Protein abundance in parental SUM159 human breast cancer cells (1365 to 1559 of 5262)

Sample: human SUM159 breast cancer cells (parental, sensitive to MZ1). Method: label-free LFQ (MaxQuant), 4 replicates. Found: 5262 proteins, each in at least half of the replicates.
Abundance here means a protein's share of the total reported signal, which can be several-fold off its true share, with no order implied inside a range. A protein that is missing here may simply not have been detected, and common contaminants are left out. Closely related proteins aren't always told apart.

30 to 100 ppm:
ACAD9 [Q9H845]; ACADM [P11310]; ACOT13 [Q9NPJ3]; ACP1 [P24666]; AGFG1 [P52594]; AHCTF1 [Q8WYP5]; AIMP2 [Q13155]; AK1 [P00568]; AP2A2 [O94973]; AP3M1 [Q9Y2T2]; ARL3 [P36405]; ATP5ME [P56385]; BCAP31 [P51572]; BCAT1 [P54687].
BCLAF1 [Q9NYF8]; BPNT1 [O95861]; CAB39 [Q9Y376]; CASP8 [Q14790]; CCDC124 [Q96CT7]; CCDC6 [Q16204]; CFL2 [Q9Y281]; CHP1 [Q99653]; CLPX [O76031]; CNP [P09543]; CNTNAP1 [P78357]; COASY [Q13057]; COPS5 [Q92905]; COX6B1 [P14854].
CPD [O75976]; CRKL [P46109]; CSTF3 [Q12996]; CTBP1 [Q13363]; CTBP2 [P56545]; CTSC [P53634]; CUL1 [Q13616]; CUL3 [Q13618]; CYFIP1 [Q7L576]; CYP51A1 [Q16850]; DAD1 [P61803]; DAZAP1 [Q96EP5]; DCPS [Q96C86]; DCTN3 [O75935].
DCTPP1 [Q9H773]; DDX47 [Q9H0S4]; DDX50 [Q9BQ39]; DDX56 [Q9NY93]; DIABLO [Q9NR28]; DIMT1 [Q9UNQ2]; DNAJC13 [O75165]; DNAJC9 [Q8WXX5]; DNPEP [Q9ULA0]; DUSP3 [P51452]; DYNC1LI2 [O43237]; ECI1 [P42126]; EDC4 [Q6P2E9]; EGFR [P00533].
EIF2B1 [Q14232]; EIF2B4 [Q9UI10]; ELP1 [O95163]; ERLIN1 [O75477]; ERLIN2 [O94905]; ESYT2 [A0FGR8]; ETHE1 [O95571]; FAF2 [Q96CS3]; FAH [P16930]; FAM98B [Q52LJ0]; FTSJ3 [Q8IY81]; FXR1 [P51114]; GALE [Q14376]; GAPVD1 [Q14C86].
GGCT [O75223]; GMPPA [Q96IJ6]; GOLGA4 [Q13439]; GORASP2 [Q9H8Y8]; GRB2 [P62993]; GRPEL1 [Q9HAV7]; GSN [P06396]; GSS [P48637]; GTPBP1 [O00178]; GYG1 [P46976]; HADH [Q16836]; HBS1L [Q9Y450]; HECTD1 [Q9ULT8]; HEXA [P06865].
HGS [O14964]; HMOX2 [P30519]; IFT25 [Q9Y547]; INF2 [Q27J81]; JPT2 [Q9H910]; LAMC1 [P11047]; LPXN [O60711]; LRPAP1 [P30533]; LRRC40 [Q9H9A6]; M6PR [P20645]; MAGEC2 [Q9UBF1]; MBNL1 [Q9NR56]; MCMBP [Q9BTE3]; MCTS1 [Q9ULC4].
MEX3D [Q86XN8]; MMP14 [P50281]; MOV10 [Q9HCE1]; MRPL15 [Q9P015]; MRPS22 [P82650]; MRPS23 [Q9Y3D9]; MRPS27 [Q92552]; MSH2 [P43246]; NAXE [Q8NCW5]; NDUFA4 [O00483]; NENF [Q9UMX5]; NIFK [Q9BYG3]; NIPSNAP1 [Q9BPW8]; NMD3 [Q96D46].
NOC2L [Q9Y3T9]; NOLC1 [Q14978]; NPC2 [P61916]; NSDHL [Q15738]; NUP50 [Q9UKX7]; PALM2AKAP2 [Q9Y2D5]; PAPOLA [P51003]; PBK [Q96KB5]; PHPT1 [Q9NRX4]; PLCB3 [Q01970]; PLRG1 [O43660]; PNN [Q9H307]; PPAT [Q06203]; PPID [Q08752].
PPME1 [Q9Y570]; PPP1R13L [Q8WUF5]; PPP5C [P53041]; PPT1 [P50897]; PRKAR1A [P10644]; PRPF3 [O43395]; PRRC2A [P48634]; PTGFRN [Q9P2B2]; PTPA [Q15257]; PTRH2 [Q9Y3E5]; PXN [P49023]; RAP1GDS1 [P52306]; RBM10 [P98175]; RHOA [P61586].
RHOG [P84095]; RMDN1 [Q96DB5]; RO60 [P10155]; ROCK2 [O75116]; RPS27L [Q71UM5]; RRM2 [P31350]; S100A16 [Q96FQ6]; SACM1L [Q9NTJ5]; SAMM50 [Q9Y512]; SAR1A [Q9NR31]; SART1 [O43290]; SART3 [Q15020]; SCPEP1 [Q9HB40]; SEC16A [O15027].
SH3BGRL [O75368]; SH3PXD2B [A1X283]; SLC25A12 [O75746]; SMU1 [Q2TAY7]; SNW1 [Q13573]; SNX6 [Q9UNH7]; SRSF10 [O75494]; SRSF11 [Q05519]; SUCLA2 [Q9P2R7]; SUCLG1 [P53597]; SUMO1/SUMO1P1 [P63165]; SUN1 [O94901]; TAP1 [Q03518]; TBL1XR1 [Q9BZK7].
TGM2 [P21980]; THOC1 [Q96FV9]; THOP1 [P52888]; TIMM13 [Q9Y5L4]; TIMP3 [P35625]; TM9SF3 [Q9HD45]; TM9SF4 [Q92544]; TNS3 [Q68CZ2]; TPBG [Q13641]; TPP2 [P29144]; TRA2B [P62995]; TRIP12 [Q14669]; TSG101 [Q99816]; TSPO [P30536].
TUBG1/TUBG2 [P23258]; UBE2V1 [Q13404]; UBE2V2 [Q15819]; UBLCP1 [Q8WVY7]; UBTF [P17480]; USP15 [Q9Y4E8]; VAPB [O95292]; VPS13C [Q709C8]; WDR3 [Q9UNX4]; WDR43 [Q15061]; YKT6 [O15498]; ZC3H15 [Q8WU90]; ZNRD2 [O60232].